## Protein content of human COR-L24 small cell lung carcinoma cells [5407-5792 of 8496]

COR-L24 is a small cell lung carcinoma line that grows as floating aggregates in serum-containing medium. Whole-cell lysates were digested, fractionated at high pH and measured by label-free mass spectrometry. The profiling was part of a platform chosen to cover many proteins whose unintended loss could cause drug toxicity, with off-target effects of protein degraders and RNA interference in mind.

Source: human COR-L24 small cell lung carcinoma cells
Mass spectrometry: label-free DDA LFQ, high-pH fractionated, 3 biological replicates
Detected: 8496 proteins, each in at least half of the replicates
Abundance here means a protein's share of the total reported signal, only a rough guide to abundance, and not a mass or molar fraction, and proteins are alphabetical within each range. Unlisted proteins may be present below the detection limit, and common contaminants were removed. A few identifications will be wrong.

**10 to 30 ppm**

| gene name | name |
| --- | --- |
| ABL2 | Tyrosine-protein kinase ABL2 |
| ACP6 | Lysophosphatidic acid phosphatase type 6 |
| ADAM23 | Disintegrin and metalloproteinase domain-containing protein 23 |
| AFG2B | ATPase family gene 2 protein homolog B |
| ALX3 | Homeobox protein aristaless-like 3 |
| APTX | Aprataxin |
| ARHGAP44 | Rho GTPase-activating protein 44 |
| ASCC1 | Activating signal cointegrator 1 complex subunit 1 |
| ATG101 | Autophagy-related protein 101 |
| BAD | Bcl2-associated agonist of cell death |
| BCOR | BCL-6 corepressor |
| BID | BH3-interacting domain death agonist |
| BOLA1 | BolA-like protein 1 |
| BOLA3 | BolA-like protein 3 |
| BUB1 | Mitotic checkpoint serine/threonine-protein kinase BUB1 |
| C11orf98 | Uncharacterized protein C11orf98 |
| CAMSAP1 | Calmodulin-regulated spectrin-associated protein 1 |
| CASP6 | Caspase-6 |
| CCDC91 | Coiled-coil domain-containing protein 91 |
| CDK5RAP2 | CDK5 regulatory subunit-associated protein 2 |
| CHL1 | Neural cell adhesion molecule L1-like protein |
| CTNNAL1 | Alpha-catulin |
| DNAJC17 | DnaJ homolog subfamily C member 17 |
| DNAJC21 | DnaJ homolog subfamily C member 21 |
| DUS1L | tRNA-dihydrouridine(16/17) synthase [NAD(P)(+)]-like |
| DYM | Dymeclin |
| ECHDC3 | Enoyl-CoA hydratase domain-containing protein 3, mitochondrial |
| ELF2 | ETS-related transcription factor Elf-2 |
| EVL | Ena/VASP-like protein |
| EYA2 | Protein phosphatase EYA2 |
| FAM83D | Protein FAM83D |
| FASTKD1 | FAST kinase domain-containing protein 1, mitochondrial |
| FBXL12 | F-box/LRR-repeat protein 12 |
| FYCO1 | FYVE and coiled-coil domain-containing protein 1 |
| GFI1 | Zinc finger protein Gfi-1 |
| GPRC5B | G-protein coupled receptor family C group 5 member B |
| GTSE1 | G2 and S phase-expressed protein 1 |
| HCCS | Holocytochrome c-type synthase |
| HMGCR | 3-hydroxy-3-methylglutaryl-coenzyme A reductase |
| IGSF10 | Immunoglobulin superfamily member 10 |
| ITGA3 | Integrin alpha-3 |
| KANSL1 | KAT8 regulatory NSL complex subunit 1 |
| KDF1 | Keratinocyte differentiation factor 1 |
| KDM6A | Lysine-specific demethylase 6A |
| KRTCAP3 | Keratinocyte-associated protein 3 |
| MAEA | E3 ubiquitin-protein transferase MAEA |
| MAP4K5 | Mitogen-activated protein kinase kinase kinase kinase 5 |
| MBOAT2 | Membrane-bound glycerophospholipid O-acyltransferase 2 |
| MED20 | Mediator of RNA polymerase II transcription subunit 20 |
| MEF2D | Myocyte-specific enhancer factor 2D |
| MINK1 | Misshapen-like kinase 1 |
| MRPL33 | Large ribosomal subunit protein bL33m |
| MRPL34 | Large ribosomal subunit protein bL34m |
| MRPL52 | Large ribosomal subunit protein mL52 |
| MTG2 | Mitochondrial ribosome-associated GTPase 2 |
| MTMR6 | Phosphatidylinositol-3,5-bisphosphate 3-phosphatase MTMR6 |
| MTSS1 | Protein MTSS 1 |
| NFIX | Nuclear factor 1 X-type |
| NHERF2 | Na(+)/H(+) exchange regulatory cofactor NHE-RF2 |
| NHSL1 | NHS-like protein 1 |
| NKIRAS2 | NF-kappa-B inhibitor-interacting Ras-like protein 2 |
| NOP16 | Nucleolar protein 16 |
| NSG2 | Neuronal vesicle trafficking-associated protein 2 |
| NT5C3B | 7-methylguanosine phosphate-specific 5'-nucleotidase |
| PACSIN1 | Protein kinase C and casein kinase substrate in neurons protein 1 |
| PATZ1 | POZ-, AT hook-, and zinc finger-containing protein 1 |
| PCBD2 | Pterin-4-alpha-carbinolamine dehydratase 2 |
| PCBP4 | Poly(rC)-binding protein 4 |
| PIGX | GPI alpha-1,4-mannosyltransferase I, stabilizing subunit |
| PIK3CB | Phosphatidylinositol 4,5-bisphosphate 3-kinase catalytic subunit beta isoform |
| PIP4K2A | Phosphatidylinositol 5-phosphate 4-kinase type-2 alpha |
| PLXNC1 | Plexin-C1 |
| PNMA8A | Paraneoplastic antigen-like protein 8A |
| PPCDC | Phosphopantothenoylcysteine decarboxylase |
| PPP1R9B | Neurabin-2 |
| PREPL | Prolyl endopeptidase-like |
| PRUNE2 | Protein prune homolog 2 |
| PTPMT1 | Phosphatidylglycerophosphatase and protein-tyrosine phosphatase 1 |
| RAB33B | Ras-related protein Rab-33B |
| RABL2B/RABL2A | Rab-like protein 2B |
| RBM19 | Probable RNA-binding protein 19 |
| RBM4B | RNA-binding protein 4B |
| RFXAP | Regulatory factor X-associated protein |
| RNF114 | E3 ubiquitin-protein ligase RNF114 |
| RPF1 | Ribosome production factor 1 |
| RRP36 | Ribosomal RNA processing protein 36 homolog |
| RUSF1 | RUS family member 1 |
| SCMH1 | Polycomb protein SCMH1 |
| SDE2 | Splicing regulator SDE2 |
| SDK2 | Protein sidekick-2 |
| SEMA6A | Semaphorin-6A |
| SEMA6C | Semaphorin-6C |
| SKA3 | Spindle and kinetochore-associated protein 3 |
| SLC19A1 | Reduced folate transporter |
| SLC30A6 | Zinc transporter 6 |
| STIL | SCL-interrupting locus protein |
| SVBP | Small vasohibin-binding protein |
| TASOR2 | Protein TASOR 2 |
| TBC1D1 | TBC1 domain family member 1 |
| TBC1D10B | TBC1 domain family member 10B |
| TBC1D13 | TBC1 domain family member 13 |
| TIGD1 | Tigger transposable element-derived protein 1 |
| TLCD4 | TLC domain-containing protein 4 |
| TMCC1 | Transmembrane and coiled-coil domains protein 1 |
| TMED3 | Transmembrane emp24 domain-containing protein 3 |
| TP73 | Tumor protein p73 |
| TRIM27 | Zinc finger protein RFP |
| TTC27 | Tetratricopeptide repeat protein 27 |
| TTL | Tubulin--tyrosine ligase |
| TTYH3 | Protein tweety homolog 3 |
| UBXN8 | UBX domain-containing protein 8 |
| UIMC1 | BRCA1-A complex subunit RAP80 |
| USP22 | Ubiquitin carboxyl-terminal hydrolase 22 |
| VCAN | Versican core protein |
| VPS72 | Vacuolar protein sorting-associated protein 72 homolog |
| XPO4 | Exportin-4 |
| XRCC3 | DNA repair protein XRCC3 |
| YIF1B | Protein YIF1B |
| ZMIZ1 | Zinc finger MIZ domain-containing protein 1 |
| ZNF451 | E3 SUMO-protein ligase ZNF451 |

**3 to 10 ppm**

| gene | name |
| --- | --- |
| ABCD4 | Lysosomal cobalamin transporter ABCD4 |
| ACTMAP | Actin maturation protease |
| ADAM15 | Disintegrin and metalloproteinase domain-containing protein 15 |
| ADAM9 | Disintegrin and metalloproteinase domain-containing protein 9 |
| ADGRB1 | Adhesion G protein-coupled receptor B1 |
| AKTIP | AKT-interacting protein |
| ALG9 | Alpha-1,2-mannosyltransferase ALG9 |
| AMFR | E3 ubiquitin-protein ligase AMFR |
| ANKRD26 | Ankyrin repeat domain-containing protein 26 |
| ANTXR2 | Anthrax toxin receptor 2 |
| AP4M1 | AP-4 complex subunit mu-1 |
| APPBP2 | Amyloid protein-binding protein 2 |
| ARHGEF6 | Rho guanine nucleotide exchange factor 6 |
| ARMH3 | Armadillo-like helical domain-containing protein 3 |
| ARNT | Aryl hydrocarbon receptor nuclear translocator |
| ARSB | Arylsulfatase B |
| ATG7 | Ubiquitin-like modifier-activating enzyme ATG7 |
| ATP7A | Copper-transporting ATPase 1 |
| ATXN3 | Ataxin-3 |
| B2M | Beta-2-microglobulin |
| BARD1 | BRCA1-associated RING domain protein 1 |
| BCAR1 | Breast cancer anti-estrogen resistance protein 1 |
| BORCS7 | BLOC-1-related complex subunit 7 |
| BPGM | Bisphosphoglycerate mutase |
| BRD9 | Bromodomain-containing protein 9 |
| BRMS1 | Breast cancer metastasis-suppressor 1 |
| C19orf47 | Uncharacterized protein C19orf47 |
| C1GALT1 | Glycoprotein-N-acetylgalactosamine 3-beta-galactosyltransferase 1 |
| CA10 | Carbonic anhydrase-related protein 10 |
| CAAP1 | Caspase activity and apoptosis inhibitor 1 |
| CABLES2 | CDK5 and ABL1 enzyme substrate 2 |
| CACNB2/CACNB4/CACNB1 | Voltage-dependent L-type calcium channel subunit beta-2 |
| CALHM2 | Calcium homeostasis modulator protein 2 |
| CAMK2B | Calcium/calmodulin-dependent protein kinase type II subunit beta |
| CASP3 | Caspase-3 |
| CCDC25 | Coiled-coil domain-containing protein 25 |
| CCNB1 | G2/mitotic-specific cyclin-B1 |
| CEMIP2 | Cell surface hyaluronidase CEMIP2 |
| CENPO | Centromere protein O |
| CIZ1 | Cip1-interacting zinc finger protein |
| CLP1 | Polyribonucleotide 5'-hydroxyl-kinase Clp1 |
| CLSTN1 | Calsyntenin-1 |
| CNTNAP2 | Contactin-associated protein-like 2 |
| CPPED1 | Serine/threonine-protein phosphatase CPPED1 |
| CPVL | Probable serine carboxypeptidase CPVL |
| CRACR2A | EF-hand calcium-binding domain-containing protein 4B |
| CREBBP | CREB-binding protein |
| CRLF3 | Cytokine receptor-like factor 3 |
| CRTC3 | CREB-regulated transcription coactivator 3 |
| CSGALNACT2 | Chondroitin sulfate N-acetylgalactosaminyltransferase 2 |
| CTDP1 | RNA polymerase II subunit A C-terminal domain phosphatase |
| CTH | Cystathionine gamma-lyase |
| CTSF | Cathepsin F |
| CYP4F3 | Cytochrome P450 4F3 |
| DAGLA | Diacylglycerol lipase-alpha |
| DCTD | Deoxycytidylate deaminase |
| DDX19B | ATP-dependent RNA helicase DDX19B |
| DDX59 | Probable ATP-dependent RNA helicase DDX59 |
| DEPDC1 | DEP domain-containing protein 1A |
| DERL2 | Derlin-2 |
| DERPC | Decreased expression in renal and prostate cancer protein |
| DGKE | Diacylglycerol kinase epsilon |
| DGKG | Diacylglycerol kinase gamma |
| DIP2A | Disco-interacting protein 2 homolog A |
| DLK2 | Protein delta homolog 2 |
| DLX6 | Homeobox protein DLX-6 |
| DNASE2 | Deoxyribonuclease-2-alpha |
| DONSON | Protein downstream neighbor of Son |
| DSCC1 | Sister chromatid cohesion protein DCC1 |
| DVL3 | Segment polarity protein dishevelled homolog DVL-3 |
| DYNC2LI1 | Cytoplasmic dynein 2 light intermediate chain 1 |
| EMC4 | ER membrane protein complex subunit 4 |
| ENPP5 | Ectonucleotide pyrophosphatase/phosphodiesterase family member 5 |
| EXTL2 | Exostosin-like 2 |
| FAM136A | Protein FAM136A |
| FAM83F | Protein FAM83F |
| FAM8A1 | Protein FAM8A1 |
| FGFR3 | Fibroblast growth factor receptor 3 |
| FIGNL1 | Fidgetin-like protein 1 |
| FOXJ3 | Forkhead box protein J3 |
| FPGS | Folylpolyglutamate synthase, mitochondrial |
| FUT1 | Galactoside alpha-(1,2)-fucosyltransferase 1 |
| GABARAP | Gamma-aminobutyric acid receptor-associated protein |
| GGCX | Vitamin K-dependent gamma-carboxylase |
| GMEB2 | Glucocorticoid modulatory element-binding protein 2 |
| GMNN | Geminin |
| GPHN | Gephyrin |
| GPR107 | Protein GPR107 |
| GRAMD1A | Protein Aster-A |
| GRB7 | Growth factor receptor-bound protein 7 |
| HAX1 | HCLS1-associated protein X-1 |
| HDHD3 | Haloacid dehalogenase-like hydrolase domain-containing protein 3 |
| HECA | Headcase protein homolog |
| HPS3 | BLOC-2 complex member HPS3 |
| HS6ST2 | Heparan-sulfate 6-O-sulfotransferase 2 |
| IFI35 | Interferon-induced 35 kDa protein |
| IL27RA | Interleukin-27 receptor subunit alpha |
| INO80C | INO80 complex subunit C |
| INTS15 | Integrator complex subunit 15 |
| IRAK1 | Interleukin-1 receptor-associated kinase 1 |
| ITGA5 | Integrin alpha-5 |
| JAG1 | Protein jagged-1 |
| JMY | Junction-mediating and -regulatory protein |
| JUND | Transcription factor JunD |
| KANSL3 | KAT8 regulatory NSL complex subunit 3 |
| KAT6A | Histone acetyltransferase KAT6A |
| KATNAL1 | Katanin p60 ATPase-containing subunit A-like 1 |
| KCMF1 | E3 ubiquitin-protein ligase KCMF1 |
| KIF13A | Kinesin-like protein KIF13A |
| KIF18A | Kinesin-like protein KIF18A |
| KNSTRN | Small kinetochore-associated protein |
| LAMTOR4 | Ragulator complex protein LAMTOR4 |
| LDAH | Lipid droplet-associated hydrolase |
| LRP6 | Low-density lipoprotein receptor-related protein 6 |
| LRRC24 | Leucine-rich repeat-containing protein 24 |
| MACO1 | Macoilin |
| MAP3K7 | Mitogen-activated protein kinase kinase kinase 7 |
| MAP4K1 | Mitogen-activated protein kinase kinase kinase kinase 1 |
| MAP4K3 | Mitogen-activated protein kinase kinase kinase kinase 3 |
| MFSD1 | Lysosomal dipeptide transporter MFSD1 |
| MICALL2 | MICAL-like protein 2 |
| MLF1 | Myeloid leukemia factor 1 |
| MLX | Max-like protein X |
| MMP16 | Matrix metalloproteinase-16 |
| MPG | DNA-3-methyladenine glycosylase |
| MRM1 | rRNA methyltransferase 1, mitochondrial |
| MRM3 | rRNA methyltransferase 3, mitochondrial |
| MRPL17 | Large ribosomal subunit protein bL17m |
| MRPL27 | Large ribosomal subunit protein bL27m |
| MRPS18A | Large ribosomal subunit protein mL66 |
| MSI1 | RNA-binding protein Musashi homolog 1 |
| MSRA | Mitochondrial peptide methionine sulfoxide reductase |
| MTF1 | Metal regulatory transcription factor 1 |
| MTR | Methionine synthase |
| MZT2A | Mitotic-spindle organizing protein 2A |
| NDEL1 | Nuclear distribution protein nudE-like 1 |
| NDFIP2 | NEDD4 family-interacting protein 2 |
| NDUFB11 | NADH dehydrogenase [ubiquinone] 1 beta subcomplex subunit 11, mitochondrial |
| NEURL4 | Neuralized-like protein 4 |
| NFIB | Nuclear factor 1 B-type |
| NMT2 | Glycylpeptide N-tetradecanoyltransferase 2 |
| NRDE2 | Nuclear exosome regulator NRDE2 |
| NRROS | Transforming growth factor beta activator LRRC33 |
| NSUN4 | 5-cytosine rRNA methyltransferase NSUN4 |
| NUBP2 | Cytosolic Fe-S cluster assembly factor NUBP2 |
| OPLAH | 5-oxoprolinase |
| OSGEPL1 | tRNA N6-adenosine threonylcarbamoyltransferase, mitochondrial |
| OTUD4 | OTU domain-containing protein 4 |
| OTULIN | Ubiquitin thioesterase otulin |
| PALM2AKAP2 | PALM2-AKAP2 fusion protein |
| PAX6 | Paired box protein Pax-6 |
| PDK2 | [Pyruvate dehydrogenase (acetyl-transferring)] kinase isozyme 2, mitochondrial |
| PDLIM7 | PDZ and LIM domain protein 7 |
| PFKFB3 | 6-phosphofructo-2-kinase/fructose-2,6-bisphosphatase 3 |
| PHF20 | PHD finger protein 20 |
| PI4KB | Phosphatidylinositol 4-kinase beta |
| PLA2G6 | 85/88 kDa calcium-independent phospholipase A2 |
| PLEKHG4B | Pleckstrin homology domain-containing family G member 4B |
| PNMA1 | Paraneoplastic antigen Ma1 |
| PNPLA2 | Patatin-like phospholipase domain-containing protein 2 |
| POM121C | Nuclear envelope pore membrane protein POM 121C |
| POMC | Pro-opiomelanocortin |
| POTEE/POTEF | POTE ankyrin domain family member E |
| PPFIA3 | Liprin-alpha-3 |
| PPP1R18 | Phostensin |
| PPP3R1 | Calcineurin subunit B type 1 |
| PRKAG2 | 5'-AMP-activated protein kinase subunit gamma-2 |
| PRKD3 | Serine/threonine-protein kinase D3 |
| PTCD1 | Pentatricopeptide repeat-containing protein 1, mitochondrial |
| PTER | N-acetyltaurine hydrolase |
| PTPN9 | Tyrosine-protein phosphatase non-receptor type 9 |
| PTPRU | Receptor-type tyrosine-protein phosphatase U |
| PXMP4 | Peroxisomal membrane protein 4 |
| RAB29 | Ras-related protein Rab-7L1 |
| RAB39B | Ras-related protein Rab-39B |
| RABAC1 | Prenylated Rab acceptor protein 1 |
| RABGAP1L | Rab GTPase-activating protein 1-like |
| RABIF | Guanine nucleotide exchange factor MSS4 |
| RAD51AP1 | RAD51-associated protein 1 |
| RAMAC | RNA guanine-N7 methyltransferase activating subunit |
| RBCK1 | RanBP-type and C3HC4-type zinc finger-containing protein 1 |
| RCE1 | CAAX prenyl protease 2 |
| REL | Proto-oncogene c-Rel |
| REXO4 | RNA exonuclease 4 |
| RFT1 | Man(5)GlcNAc(2)-PP-dolichol translocation protein RFT1 |
| RHPN2 | Rhophilin-2 |
| RIPOR1 | Rho family-interacting cell polarization regulator 1 |
| ROMO1 | Reactive oxygen species modulator 1 |
| RPIA | Ribose-5-phosphate isomerase |
| RPL22L1 | Ribosomal protein eL22-like |
| RPRM | Protein reprimo |
| RPS19BP1 | Active regulator of SIRT1 |
| RYK | Tyrosine-protein kinase RYK |
| SDAD1 | Protein SDA1 homolog |
| SELENOF | Selenoprotein F |
| SENP7 | Sentrin-specific protease 7 |
| SEPHS2 | Selenide, water dikinase 2 |
| SFXN2 | Sideroflexin-2 |
| SH3BGRL2 | SH3 domain-binding glutamic acid-rich-like protein 2 |
| SHKBP1 | SH3KBP1-binding protein 1 |
| SIL1 | Nucleotide exchange factor SIL1 |
| SIRT3 | NAD-dependent protein deacetylase sirtuin-3, mitochondrial |
| SLC25A25 | Mitochondrial adenyl nucleotide antiporter SLC25A25 |
| SLC26A2 | Sulfate transporter |
| SLC30A3 | Probable proton-coupled zinc antiporter SLC30A3 |
| SLC35E1 | Solute carrier family 35 member E1 |
| SLC39A11 | Zinc transporter ZIP11 |
| SLC39A3 | Zinc transporter ZIP3 |
| SLC43A1 | Large neutral amino acids transporter small subunit 3 |
| SLC49A4 | Solute carrier family 49 member 4 |
| SLC7A3 | Cationic amino acid transporter 3 |
| SLC9A1 | Sodium/hydrogen exchanger 1 |
| SLITRK1 | SLIT and NTRK-like protein 1 |
| SLX9 | Ribosome biogenesis protein SLX9 homolog |
| SMYD5 | Protein-lysine N-trimethyltransferase SMYD5 |
| SNRNP27 | U4/U6.U5 small nuclear ribonucleoprotein 27 kDa protein |
| SNX14 | Sorting nexin-14 |
| SOS1 | Son of sevenless homolog 1 |
| SP2 | Transcription factor Sp2 |
| SPCS1 | Signal peptidase complex subunit 1 |
| SSBP4 | Single-stranded DNA-binding protein 4 |
| STEEP1 | STING ER exit protein |
| STK11 | Serine/threonine-protein kinase STK11 |
| STK16 | Serine/threonine-protein kinase 16 |
| STK25 | Serine/threonine-protein kinase 25 |
| STUM | Protein stum homolog |
| STX17 | Syntaxin-17 |
| SYF2 | Pre-mRNA-splicing factor SYF2 |
| SYNJ2 | Synaptojanin-2 |
| TAF8 | Transcription initiation factor TFIID subunit 8 |
| TATDN1 | Deoxyribonuclease TATDN1 |
| TBC1D31 | TBC1 domain family member 31 |
| TCF12 | Transcription factor 12 |
| TDP1 | Tyrosyl-DNA phosphodiesterase 1 |
| TGFB3 | Transforming growth factor beta-3 proprotein |
| TM7SF3 | Transmembrane 7 superfamily member 3 |
| TMEM115 | Transmembrane protein 115 |
| TMEM121B | Transmembrane protein 121B |
| TMEM184B | Transmembrane protein 184B |
| TMEM192 | Transmembrane protein 192 |
| TMEM63B | Mechanosensitive cation channel TMEM63B |
| TOP3A | DNA topoisomerase 3-alpha |
| TRIM2 | Tripartite motif-containing protein 2 |
| TRIM65 | E3 ubiquitin-protein ligase TRIM65 |
| TRIQK | Triple QxxK/R motif-containing protein |
| TRMU | Mitochondrial tRNA-specific 2-thiouridylase 1 |
| TRO | Trophinin |
| TSC22D4 | TSC22 domain family protein 4 |
| TTC13 | Tetratricopeptide repeat protein 13 |
| TTLL5 | Tubulin polyglutamylase TTLL5 |
| TUBGCP4 | Gamma-tubulin complex component 4 |
| UBE2Z | Ubiquitin-conjugating enzyme E2 Z |
| UBL7 | Ubiquitin-like protein 7 |
| ULK1 | Serine/threonine-protein kinase ULK1 |
| UQCC1 | Ubiquinol-cytochrome c reductase complex assembly factor 1 |
| USP32 | Ubiquitin carboxyl-terminal hydrolase 32 |
| VASH2 | Tubulinyl-Tyr carboxypeptidase 2 |
| VWA8 | von Willebrand factor A domain-containing protein 8 |
| WDR35 | WD repeat-containing protein 35 |
| WRAP53 | Telomerase Cajal body protein 1 |
| XPC | DNA repair protein complementing XP-C cells |
| YAE1 | Protein YAE1 homolog |
| ZBTB2 | Zinc finger and BTB domain-containing protein 2 |
| ZCCHC3 | Zinc finger CCHC domain-containing protein 3 |
| ZCRB1 | Zinc finger CCHC-type and RNA-binding motif-containing protein 1 |
| ZDHHC17 | Palmitoyltransferase ZDHHC17 |